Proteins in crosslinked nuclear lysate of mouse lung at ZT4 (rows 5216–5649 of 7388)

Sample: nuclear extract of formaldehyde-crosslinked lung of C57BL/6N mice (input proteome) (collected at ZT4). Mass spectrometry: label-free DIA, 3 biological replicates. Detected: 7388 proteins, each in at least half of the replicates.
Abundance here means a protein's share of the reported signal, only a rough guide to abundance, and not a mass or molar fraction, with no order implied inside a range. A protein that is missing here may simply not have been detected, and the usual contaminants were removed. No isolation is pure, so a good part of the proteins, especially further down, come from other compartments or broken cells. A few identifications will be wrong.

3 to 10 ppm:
• 1110059E24Rik [J3QNR9]
• 4931406C07Rik [A0A1L1SSF8]
• Aatf [Q9JKX4] | annotated in: nucleus and nucleolus
• Abat [P61922] | annotated in: mitochondrion
• Abcc1 [O35379] | annotated in: cell membrane and basolateral cell membrane
• Abcd2 [Q61285] | annotated in: peroxisome
• Abhd10 [Q6PE15] | annotated in: mitochondrion
• Abraxas1 [Q8BPZ8] | annotated in: nucleus
• Actr5 [Q80US4] | annotated in: nucleus
• Adcy6 [Q01341] | annotated in: cell membrane and cell projection
• Adcy7 [P51829] | annotated in: membrane
• Adgrg1 [Q8K209] | annotated in: cell membrane and secreted
• Ahsa2 [Q8N9S3]
• Akap8l [Q9R0L7] | annotated in: nucleus and pml body
• Alg1 [Q921Q3] | annotated in: endoplasmic reticulum
• Alg13 [Q9D8C3] | annotated in: endoplasmic reticulum
• Alkbh5 [Q3TSG4] | annotated in: nucleus
• Amotl2 [Q8K371] | annotated in: recycling endosome and cytoplasm
• Ampd1 [Q3V1D3]
• Anapc7 [Q9WVM3] | annotated in: cytoplasm and cytoskeleton
• Ank2 [Q8C8R3] | annotated in: cytoplasm and cytoskeleton
• Ankrd11 [E9Q4F7] | annotated in: nucleus
• Ap1s1 [P61967] | annotated in: Golgi and cytoplasmic vesicle membrane
• Ap1s3 [Q7TN05] | annotated in: Golgi and cytoplasmic vesicle membrane
• Apbb1ip [Q8R5A3] | annotated in: cell membrane and cell projection
• Apoc3 [P33622] | annotated in: secreted
• Arhgap10 [Q6Y5D8] | annotated in: cytoplasm and perinuclear region
• Arhgef28 [P97433] | annotated in: cytoplasm and cell membrane
• Arl6 [O88848] | annotated in: cell projection and cilium membrane
• Arrb2 [Q91YI4] | annotated in: cytoplasm and nucleus
• Arrdc1 [Q99KN1] | annotated in: cell membrane
• Ascc1 [Q9D8Z1] | annotated in: nucleus
• Ascc2 [Q91WR3] | annotated in: nucleus
• Atg101 [Q9D8Z6] | annotated in: cytoplasm and preautophagosomal structure
• Atp1b2 [P14231] | annotated in: cell membrane
• B9d2 [Q3UK10] | annotated in: cytoplasm and cytoskeleton
• Bcar3 [Q9QZK2] | annotated in: cytoplasm and cell junction
• Bccip [Q9CWI3] | annotated in: nucleus and cytoplasm
• Bcl2l13 [P59017] | annotated in: mitochondrion
• Bcl7a [Q9CXE2]
• Bcs1l [Q9CZP5] | annotated in: mitochondrion
• Bin3 [Q9JI08] | annotated in: cytoplasm and cytoskeleton
• Bmi1 [P25916] | annotated in: nucleus and cytoplasm
• Bmp10 [Q9R229] | annotated in: secreted
• Borcs5 [Q9D920] | annotated in: lysosome
• Borcs7 [Q9CRC6] | annotated in: lysosome
• Bpnt2 [Q80V26] | annotated in: Golgi
• Brap [Q99MP8] | annotated in: cytoplasm
• Brd3 [Q8K2F0] | annotated in: nucleus and chromosome
• Bspry [Q80YW5] | annotated in: cytoplasm and membrane
• Bysl [O54825] | annotated in: cytoplasm and nucleus
• Cadm4 [Q8R464] | annotated in: membrane
• Camkk2 [Q8C078] | annotated in: nucleus and cytoplasm
• Card14 [Q99KF0] | annotated in: cytoplasm
• Cc2d1a [Q8K1A6] | annotated in: cytoplasm and nucleus
• Ccdc134 [Q8C7V8] | annotated in: endoplasmic reticulum and secreted
• Ccdc51 [Q3URS9] | annotated in: mitochondrion
• Ccdc85c [E9Q6B2] | annotated in: cell junction and tight junction
• Ccdc97 [Q9DBT3] | annotated in: nucleus
• Cchcr1 [Q8K2I2] | annotated in: cytoplasm and nucleus
• Cd5 [P13379] | annotated in: cell membrane
• Cd5l [Q9QWK4] | annotated in: secreted and cytoplasm
• Cd68 [P31996] | annotated in: endosome membrane and lysosome
• Cdkl5 [Q3UTQ8] | annotated in: nucleus and cytoplasm
• Cdo1 [P60334]
• Cdr2l [A2A6T1]
• Cetn2 [Q9R1K9] | annotated in: cytoplasm and cytoskeleton
• Chia [Q91XA9] | annotated in: secreted and cytoplasm
• Chmp7 [Q8R1T1] | annotated in: cytoplasm and nucleus
• Ciao3 [Q7TMW6]
• Clasrp [Q8CFC7] | annotated in: nucleus and nucleoplasm
• Clcn7 [O70496] | annotated in: lysosome
• Cnot3 [Q8K0V4] | annotated in: nucleus and cytoplasm
• Coq5 [Q9CXI0] | annotated in: mitochondrion
• Coro6 [Q920M5]
• Cpb2 [Q9JHH6] | annotated in: secreted
• Cpeb2 [Q812E0] | annotated in: cytoplasm
• Crot [Q9DC50] | annotated in: peroxisome
• Crtc1 [Q68ED7] | annotated in: cytoplasm and nucleus
• Ctsh [P49935] | annotated in: lysosome
• Ctss [O70370] | annotated in: lysosome and secreted
• Cutc [Q9D8X1] | annotated in: cytoplasm and nucleus
• Cwc25 [Q9DBF7] | annotated in: nucleus
• Cx3cl1 [O35188] | annotated in: cell membrane and secreted
• Cxcr4 [P70658] | annotated in: cell membrane and cell junction
• Cxxc1 [Q9CWW7] | annotated in: nucleus
• Dbr1 [Q923B1] | annotated in: nucleus
• Dcaf6 [Q9DC22] | annotated in: nucleus
• Ddx20 [Q9JJY4] | annotated in: cytoplasm and nucleus
• Ddx47 [Q9CWX9] | annotated in: nucleus and nucleolus
• Ddx50 [Q99MJ9] | annotated in: nucleus and nucleolus
• Ddx56 [Q9D0R4] | annotated in: nucleus and nucleolus
• Dennd2a [Q8C4S8] | annotated in: cytoplasm and cytoskeleton
• Dennd4b [Q3U1Y4] | annotated in: Golgi
• Dennd5a [Q6PAL8] | annotated in: Golgi
• Dennd6a [Q8BH65] | annotated in: recycling endosome and cytoplasm
• Derpc [P0CG14] | annotated in: nucleus
• Dgke [Q9R1C6] | annotated in: membrane and cytoplasm
• Dido1 [Q8C9B9] | annotated in: cytoplasm and nucleus
• Dnaaf10 [Q8BGF3] | annotated in: dynein axonemal particle
• Dnah9 [B1AR51]
• Dnajc16 [Q80TN4] | annotated in: endoplasmic reticulum
• Dnph1 [Q80VJ3] | annotated in: cytoplasm and nucleus
• Dohh [Q99LN9]
• Dpm3 [Q9D1Q4] | annotated in: endoplasmic reticulum
• Drap1 [Q9D6N5] | annotated in: nucleus
• Dtnbp1 [Q91WZ8] | annotated in: cytoplasm and cytoplasmic vesicle membrane
• Dync2li1 [Q8K0T2] | annotated in: cytoplasm and cell projection
• Dyrk1a [Q61214] | annotated in: nucleus
• Ear2 [P97425] | annotated in: cytoplasmic granule
• Ears2 [Q9CXJ1] | annotated in: mitochondrion
• Efna1 [P52793] | annotated in: cell membrane and secreted
• Elmo2 [Q8BHL5] | annotated in: cytoplasm and cytosol
• Elp3 [Q9CZX0] | annotated in: cytoplasm and nucleus
• Emc10 [Q3TAS6] | annotated in: secreted and endoplasmic reticulum
• Ep400 [Q8CHI8] | annotated in: nucleus
• Extl2 [Q9ES89] | annotated in: endoplasmic reticulum
• F3 [P20352] | annotated in: membrane
• Faim [Q9WUD8] | annotated in: cytoplasm
• Fam107b [Q3TGF2]
• Fam83h [Q148V8] | annotated in: cytoplasm and cytoskeleton
• Farp2 [Q91VS8]
• Fars2 [Q99M01] | annotated in: mitochondrion
• Fbxo3 [Q9DC63] | annotated in: nucleus
• Fcgrt [Q61559] | annotated in: cell membrane and endosome membrane
• Fgd3 [O88842] | annotated in: cytoplasm and cytoskeleton
• Fhip1b [Q3U2I3]
• Fhit [O89106] | annotated in: cytoplasm and nucleus
• Fnbp4 [Q6ZQ03]
• Frem1 [Q684R7] | annotated in: secreted and extracellular space
• Frmd4b [Q920B0] | annotated in: cytoplasm and cytoskeleton
• Frmd6 [Q8C0V9] | annotated in: cytoplasm and cell membrane
• Fuca1 [Q99LJ1] | annotated in: lysosome
• Gaa [P70699] | annotated in: lysosome
• Gas2l1 [Q8JZP9] | annotated in: cytoplasm and cytoskeleton
• Gatb [Q99JT1] | annotated in: mitochondrion
• Gca [Q8VC88] | annotated in: cytoplasm and cytoplasmic granule membrane
• Gdap2 [Q9DBL2]
• Gemin5 [Q8BX17] | annotated in: nucleus and nucleoplasm
• Gimap5 [Q8BWF2] | annotated in: lysosome and endosome
• Gnl3 [Q8CI11] | annotated in: nucleus and nucleolus
• Gnpda1 [O88958] | annotated in: cytoplasm
• Gpalpp1 [Q69ZC8]
• Gpam [Q61586] | annotated in: mitochondrion
• Gpatch8 [A2A6A1]
• Gpr107 [Q8BUV8] | annotated in: cell membrane and Golgi
• Gss [P51855]
• H2-Q4 [Q8HWB2]
• Habp4 [Q9JKS5] | annotated in: nucleus and cytoplasm
• Hbs1l [Q69ZS7] | annotated in: cytoplasm
• Hdac10 [Q6P3E7] | annotated in: cytoplasm and nucleus
• Hectd4 [E9Q2E4]
• Heg1 [E9Q7X6] | annotated in: cell membrane and cell junction
• Hfe [P70387] | annotated in: cell membrane
• Hltf [Q6PCN7] | annotated in: cytoplasm and nucleus
• Hpf1 [Q8CFE2] | annotated in: chromosome and nucleus
• Hpse [Q6YGZ1] | annotated in: lysosome and secreted
• Hsdl1 [Q8BTX9] | annotated in: mitochondrion
• Hspa1l [P16627]
• Hspb3 [Q9QZ57] | annotated in: cytoplasm and nucleus
• Htatip2 [Q9Z2G9] | annotated in: cytoplasm
• Hycc2 [Q8C729] | annotated in: cytoplasm and cytosol
• Idi1 [P58044] | annotated in: peroxisome
• Igf1r [Q60751] | annotated in: cell membrane
• Igkv5-39 [A0A075B5M7]
• IntS13 [Q8QZV7] | annotated in: nucleus and cytoplasm
• Ints4 [Q8CIM8] | annotated in: nucleus and cytoplasm
• Ints9 [Q8K114] | annotated in: nucleus and cytoplasm
• Iqsec2 [Q5DU25] | annotated in: cytoplasm
• Irf6 [P97431] | annotated in: nucleus and cytoplasm
• Irf9 [Q61179] | annotated in: nucleus
• Islr [Q6GU68] | annotated in: secreted
• Jagn1 [Q5XKN4] | annotated in: endoplasmic reticulum
• Jam3 [Q9D8B7] | annotated in: cell membrane and cell junction
• Jph1 [Q9ET80] | annotated in: cell membrane and endoplasmic reticulum
• Kbtbd11 [Q8BNW9]
• Kcna3 [P16390] | annotated in: cell membrane
• Keap1 [Q9Z2X8] | annotated in: cytoplasm and nucleus
• Kiaa2013 [Q91X21] | annotated in: membrane
• Kin [Q8K339] | annotated in: nucleus and cytoplasm
• Kpna2 [P52293] | annotated in: cytoplasm and nucleus
• Lamtor2 [Q9JHS3] | annotated in: late endosome membrane and lysosome
• Lat [O54957] | annotated in: cell membrane
• Ldlrad3 [A2AR95] | annotated in: cell membrane
• Lig3 [P97386] | annotated in: nucleus
• Lman2l [P59481] | annotated in: endoplasmic reticulum and Golgi
• Lpin1 [Q91ZP3] | annotated in: mitochondrion and cytoplasm
• Lzts2 [Q91YU6] | annotated in: cytoplasm and cytoskeleton
• Maco1 [Q7TQE6] | annotated in: rough endoplasmic reticulum membrane and nucleus
• Mad2l1 [Q9Z1B5] | annotated in: nucleus and chromosome
• Maea [Q4VC33] | annotated in: cytoplasm and nucleus
• Maged2 [Q9ER67]
• Man1a1 [P45700] | annotated in: Golgi
• Map3k5 [O35099] | annotated in: cytoplasm and endoplasmic reticulum
• Mars2 [Q499X9] | annotated in: mitochondrion
• Matn1 [P51942] | annotated in: secreted and extracellular space
• Matn4 [O89029] | annotated in: secreted
• Mcur1 [Q9CXD6] | annotated in: mitochondrion
• Mettl13 [Q91YR5] | annotated in: cytoplasm and nucleus
• Mettl3 [Q8C3P7] | annotated in: nucleus and cytoplasm
• Micall1 [Q8BGT6] | annotated in: recycling endosome membrane and late endosome membrane
• Mid1 [O70583] | annotated in: cytoplasm and cytoskeleton
• Mindy2 [Q6PDI6]
• Mllt10 [O54826] | annotated in: nucleus
• Mov10 [P23249] | annotated in: cytoplasm and p-body
• Mpc2 [Q9D023] | annotated in: mitochondrion
• Mpeg1 [A1L314] | annotated in: cytoplasmic vesicle membrane and cytoplasmic vesicle
• Mras [O08989] | annotated in: cell membrane
• Mre11 [Q61216] | annotated in: nucleus and chromosome
• Mrpl1 [Q99N96] | annotated in: mitochondrion
• Mrpl11 [Q9CQF0] | annotated in: mitochondrion
• Mrpl15 [Q9CPR5] | annotated in: mitochondrion
• Mrpl19 [Q9D338] | annotated in: mitochondrion
• Mrpl28 [Q9D1B9] | annotated in: mitochondrion
• Mrpl33 [Q9CQP0] | annotated in: mitochondrion
• Mrpl41 [Q9CQN7] | annotated in: mitochondrion
• Mrpl57 [Q9CQF8] | annotated in: mitochondrion
• Mrps18a [Q99N85] | annotated in: mitochondrion
• Mrps25 [Q9D125] | annotated in: mitochondrion
• Mrps33 [Q9D2R8] | annotated in: mitochondrion
• Mrto4 [Q9D0I8] | annotated in: nucleus and nucleolus
• Msh6 [P54276] | annotated in: nucleus and chromosome
• Mthfd2l [D3YZG8] | annotated in: mitochondrion
• Mthfsl [L7N466]
• Mtmr6 [Q8VE11] | annotated in: cytoplasm and endoplasmic reticulum
• Mtnd1 [P03888] | annotated in: mitochondrion
• Mtnd5 [P03921] | annotated in: mitochondrion
• Mtr [A6H5Y3] | annotated in: cytoplasm
• Mturn [Q8CGA4] | annotated in: cytoplasm
• Mvb12b [Q6KAU4] | annotated in: endosome and late endosome membrane
• Mycbp2 [Q7TPH6] | annotated in: nucleus and cell projection
• Myo7b [Q99MZ6] | annotated in: cytoplasm and cytoskeleton
• Naa16 [Q9DBB4]
• Naa25 [Q8BWZ3] | annotated in: cytoplasm
• Ncor2 [Q9WU42] | annotated in: nucleus
• Ncs1 [Q8BNY6] | annotated in: Golgi and postsynaptic density
• Ncstn [P57716] | annotated in: membrane and cytoplasmic vesicle membrane
• Ndor1 [A2AI05] | annotated in: cytoplasm and perinuclear region
• Necap1 [Q9CR95] | annotated in: cytoplasmic vesicle and clathrin-coated vesicle membrane
• Nectin1 [Q9JKF6] | annotated in: cell membrane and cell junction
• Nfkbia [Q9Z1E3] | annotated in: cytoplasm and nucleus
• Nfyc [P70353] | annotated in: nucleus
• Nhej1 [Q3KNJ2] | annotated in: nucleus and chromosome
• Nhsl3 [A2A7S8]
• Nkrf [Q8BY02] | annotated in: nucleus and nucleolus
• Nnmt [O55239] | annotated in: cytoplasm
• Nos3 [P70313] | annotated in: membrane and caveola
• Nrbp1 [Q99J45] | annotated in: cytoplasm and cell cortex
• Nrf1 [Q9WU00] | annotated in: nucleus
• Nsrp1 [Q5NCR9] | annotated in: nucleus
• Ntpcr [Q9CQA9]
• Nubp1 [Q9R060] | annotated in: cytoplasm and nucleus
• Nucks1 [Q80XU3] | annotated in: nucleus and chromosome
• Nudt3 [Q9JI46] | annotated in: cytoplasm and nucleus
• Nupl2 [E9QL43]
• Obscn [A2AAJ9] | annotated in: cytoplasm and myofibril
• Ociad2 [Q9D8W7] | annotated in: endosome and mitochondrion
• Paat [Q9D2Q3] | annotated in: cytoplasm and mitochondrion
• Parp10 [Q8CIE4] | annotated in: cytoplasm and nucleus
• Pcdh18 [Q8VHR0] | annotated in: cell membrane
• Pcdhga4 [Q91XY4] | annotated in: cell membrane
• Pdpn [Q62011] | annotated in: membrane and cell projection
• Pear1 [Q8VIK5] | annotated in: cell membrane and cell projection
• Pex1 [Q5BL07] | annotated in: cytoplasm and cytosol
• Pex3 [Q9QXY9] | annotated in: peroxisome
• Pgghg [Q8BP56]
• Phf11 [A6H5X4] | annotated in: nucleus
• Phip [Q8VDD9] | annotated in: nucleus
• Phkb [Q7TSH2] | annotated in: cell membrane
• Phkg2 [Q9DB30]
• Piezo1 [E2JF22] | annotated in: endoplasmic reticulum and cell membrane
• Plat [P11214] | annotated in: secreted and extracellular space
• Pld1 [Q9Z280] | annotated in: cytoplasm and perinuclear region
• Pld2 [P97813] | annotated in: cell membrane
• Pld4 [Q8BG07] | annotated in: endoplasmic reticulum and Golgi
• Plekho1 [Q9JIY0] | annotated in: cell membrane and nucleus
• Plxnb1 [Q8CJH3] | annotated in: cell membrane
• Plxnd1 [Q3UH93] | annotated in: cell membrane and cell projection
• Pm20d1 [Q8C165] | annotated in: secreted
• Pno1 [Q9CPS7] | annotated in: nucleus and nucleolus
• Pnpla7 [A2AJ88] | annotated in: endoplasmic reticulum and lipid droplet
• Poc5 [Q9DBS8] | annotated in: cytoplasm and cytoskeleton
• Pold2 [O35654] | annotated in: nucleus
• Polr1c [P52432] | annotated in: nucleus and cytoplasm
• Ppcs [Q8VDG5]
• Ppp1r13l [Q5I1X5] | annotated in: cytoplasm and nucleus
• Ppp1r3a [Q99MR9] | annotated in: membrane
• Ppp2r2d [Q925E7] | annotated in: cytoplasm
• Ppp3cb [P48453] | annotated in: cytoplasm
• Ppwd1 [Q8CEC6] | annotated in: nucleus
• Prickle2 [Q80Y24] | annotated in: nucleus
• Prkaa2 [Q8BRK8] | annotated in: cytoplasm and nucleus
• Prkab2 [Q6PAM0]
• Prkrip1 [Q9CWV6] | annotated in: nucleus and nucleolus
• Proser2 [Q8C5R2]
• Prp4k [Q61136] | annotated in: nucleus and chromosome
• Prph [P15331] | annotated in: cytoplasm and cytoskeleton
• Prr14 [Q7TPN9] | annotated in: chromosome and nucleus
• Prxl2c [Q9D1A0]
• Psmb9 [P28076] | annotated in: cytoplasm and nucleus
• Ptprcap [Q64697] | annotated in: membrane
• Qsox2 [Q3TMX7] | annotated in: membrane
• Rab22a [P35285] | annotated in: endosome membrane and cell membrane
• Rab2b [P59279] | annotated in: cell membrane and endoplasmic reticulum
• Rbck1 [Q9WUB0]
• Rbm12b2 [Q66JV4]
• Rbm15b [Q6PHZ5] | annotated in: nucleus and nucleoplasm
• Rbm47 [Q91WT8] | annotated in: nucleus and cytoplasm
• Rdh13 [Q8CEE7] | annotated in: mitochondrion
• Rdh14 [Q9ERI6]
• Relb [Q04863] | annotated in: nucleus and cytoplasm
• Retreg2 [Q6NS82] | annotated in: endoplasmic reticulum
• Rexo2 [Q9D8S4] | annotated in: mitochondrion and cytoplasm
• Rfx1 [P48377] | annotated in: nucleus
• Rgs3 [Q9DC04] | annotated in: cytoplasm and cell membrane
• Rilp [Q5ND29] | annotated in: late endosome membrane and lysosome
• Ripk2 [P58801] | annotated in: cytoplasm and cell membrane
• Rit1 [P70426] | annotated in: cell membrane
• Rmdn1 [Q9DCV4] | annotated in: cytoplasm and cytoskeleton
• Rnasel [Q05921] | annotated in: cytoplasm and mitochondrion
• Rnf11 [Q9QYK7] | annotated in: early endosome and recycling endosome
• rp9 [P97762] | annotated in: nucleus
• Rpf2 [Q9JJ80] | annotated in: nucleus and nucleolus
• Rptn [P97347] | annotated in: secreted and extracellular space
• Rsbn1l [D3Z0K6]
• Rtn4ip1 [Q924D0] | annotated in: mitochondrion
• Rufy3 [Q9D394] | annotated in: cytoplasm and endomembrane system
• Rusc2 [Q80U22] | annotated in: cytoplasm and cytosol
• Rusf1 [Q91W34] | annotated in: membrane
• S100b [P50114] | annotated in: cytoplasm and nucleus
• Sash3 [Q8K352]
• Scarf2 [P59222] | annotated in: membrane
• Scpep1 [Q920A5] | annotated in: secreted
• Sdc4 [O35988] | annotated in: membrane and secreted
• Sdhaf2 [Q8C6I2] | annotated in: mitochondrion
• Sec61a2 [Q9JLR1] | annotated in: endoplasmic reticulum
• Sema3e [P70275] | annotated in: secreted
• Setdb1 [O88974] | annotated in: nucleus and chromosome
• Setx [A2AKX3] | annotated in: nucleus and nucleoplasm
• Sh2d4b [A6X942]
• Sh3tc1 [G3X9F6]
• Siglec1 [Q62230] | annotated in: cell membrane and secreted
• Slc38a10 [Q5I012] | annotated in: membrane
• Slc8a1 [P70414] | annotated in: cell membrane
• Slc9a6 [A1L3P4] | annotated in: endosome membrane and recycling endosome membrane
• Smg1 [Q8BKX6] | annotated in: nucleus and cytoplasm
• Smim12 [Q78RX3] | annotated in: membrane
• Snx25 [Q3ZT31] | annotated in: endosome membrane
• Spata18 [Q0P557] | annotated in: cytoplasm and cytosol
• Spata6 [Q3U6K5] | annotated in: secreted and cell projection
• Speg [Q62407] | annotated in: nucleus
• Ssh1 [Q76I79] | annotated in: cytoplasm and cytoskeleton
• Stat5a [P42230] | annotated in: cytoplasm and nucleus
• Steap4 [Q923B6] | annotated in: cell membrane and Golgi
• Stk11ip [Q3TAA7] | annotated in: cytoplasm
• Sugp1 [Q8CH02] | annotated in: nucleus
• Syne3 [Q4FZC9] | annotated in: nucleus and rough endoplasmic reticulum
• Syvn1 [Q9DBY1] | annotated in: endoplasmic reticulum
• Tamalin [Q9JJA9] | annotated in: cytoplasm and perinuclear region
• Tango2 [P54797] | annotated in: cytoplasm and mitochondrion
• Tars3 [Q8BLY2] | annotated in: cytoplasm and nucleus
• Tbc1d13 [Q8R3D1] | annotated in: membrane and cytoplasm
• Tbc1d4 [Q8BYJ6] | annotated in: cytoplasm
• Tbc1d8b [A3KGB4] | annotated in: cytoplasm and cytosol
• Tbce [Q8CIV8] | annotated in: cytoplasm and cytoskeleton
• Tbx3 [P70324] | annotated in: nucleus
• Tbx4 [P70325] | annotated in: nucleus
• Tcf3 [P15806] | annotated in: nucleus
• Tchh [A0A0B4J1F9]
• Tex10 [Q3URQ0] | annotated in: nucleus and nucleolus
• Tfcp2 [Q9ERA0] | annotated in: nucleus
• Tgfbr1 [Q64729] | annotated in: cell membrane and cell junction
• Tgfbr3 [O88393] | annotated in: cell membrane and secreted
• Thsd1 [Q9JM61] | annotated in: endosome membrane and cell junction
• Thumpd3 [P97770] | annotated in: cytoplasm
• Timm29 [Q8BGX2] | annotated in: mitochondrion
• Timp2 [P25785] | annotated in: secreted
• Tjap1 [Q9DCD5] | annotated in: Golgi and cell junction
• Tmem106b [Q80X71] | annotated in: late endosome membrane and lysosome
• Tmem41b [Q8K1A5] | annotated in: endoplasmic reticulum and endomembrane system
• Tmem59 [Q9QY73] | annotated in: late endosome membrane and lysosome
• Tmf1 [B9EKI3] | annotated in: cytoplasm and nucleus
• Tmppe [D3Z286]
• Tnfaip8 [Q921Z5] | annotated in: cytoplasm
• Tnfaip8l1 [Q8K288] | annotated in: cytoplasm
• Tnfaip8l2 [Q9D8Y7] | annotated in: cytoplasm and nucleus
• Tnip2 [Q99JG7] | annotated in: cytoplasm
• Top3b [Q9Z321]
• Tor1a [Q9ER39] | annotated in: endoplasmic reticulum and nucleus
• Trabd [Q99JY4]
• Trmt10c [Q3UFY8] | annotated in: mitochondrion
• Trpc6 [Q61143] | annotated in: cell membrane
• Trrap [Q80YV3] | annotated in: nucleus
• Tsc2 [Q61037] | annotated in: lysosome and cytoplasm
• Tsc22d4 [Q9EQN3] | annotated in: nucleus and cytoplasm
• Tsr1 [Q5SWD9] | annotated in: nucleus and nucleolus
• Ttc39b [Q8BYY4]
• Ttc7a [Q8BGB2] | annotated in: cytoplasm and cell membrane
• Tubgcp3 [P58854] | annotated in: cytoplasm and cytoskeleton
• Txlnb [Q8VBT1]
• Tyw3 [Q8BSA9]
• Ubac2 [Q8R1K1] | annotated in: endoplasmic reticulum
• Ubap1 [Q8BH48] | annotated in: cytoplasm and cytosol
• Ube3b [Q9ES34] | annotated in: postsynaptic density
• Ube3c [Q80U95]
• Ugt1a7 [Q6ZQM8] | annotated in: endoplasmic reticulum
• Uhrf2 [Q7TMI3] | annotated in: nucleus and chromosome
• Ulk3 [Q3U3Q1] | annotated in: cytoplasm
• Urm1 [Q9D2P4] | annotated in: cytoplasm
• Usp3 [Q91W36] | annotated in: nucleus and cytoplasm
• Usp54 [Q8BL06]
• Utp14a [Q640M1] | annotated in: nucleus and nucleolus
• Vangl1 [Q80Z96] | annotated in: cell membrane
• Virma [A2AIV2] | annotated in: nucleus and nucleoplasm
• Vkorc1 [Q9CRC0] | annotated in: endoplasmic reticulum
• Vkorc1l1 [Q6TEK5] | annotated in: endoplasmic reticulum
• Wac [Q924H7] | annotated in: nucleus
• Wdr45b [Q9CR39] | annotated in: preautophagosomal structure and lysosome
• Wdr47 [Q8CGF6] | annotated in: cytoplasm and cytoskeleton
• Wdr7 [Q920I9]
• Wiz [O88286] | annotated in: nucleus
• Xpnpep3 [B7ZMP1] | annotated in: mitochondrion and cytoplasm
• Zdhhc3 [Q8R173] | annotated in: Golgi
• Zfand1 [Q8BFR6] | annotated in: cytoplasm and stress granule
• Zfp362 [B1ASA5]
• Zfp384 [E9Q1A5]
• Zfp91 [Q62511] | annotated in: nucleus
• Zfyve1 [Q810J8] | annotated in: Golgi and endoplasmic reticulum
• Zfyve21 [Q8VCM3] | annotated in: cell junction and focal adhesion
• Zfyve9 [A2A8R0]
• Znf280c [Q6P3Y5] | annotated in: nucleus
• Znf346 [Q9R0B7] | annotated in: nucleus and nucleolus
• Znf687 [Q9D2D7] | annotated in: cytoplasm and nucleus
• Znf787 [Q8BIF9] | annotated in: nucleus